# COMMD3 COMM domain containing 3, Equus caballus

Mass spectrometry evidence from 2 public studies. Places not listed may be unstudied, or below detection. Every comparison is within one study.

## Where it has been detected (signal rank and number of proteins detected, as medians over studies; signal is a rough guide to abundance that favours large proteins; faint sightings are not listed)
- myofibroblasts; no. 1300 of 3200 (1 study)
- left ventricle; no. 1900 of 4500 (1 study)
- left atrium; no. 2000 of 4500 (1 study)
- right atrium; no. 2200 of 4800 (1 study)
- right ventricle; no. 2300 of 4600 (1 study)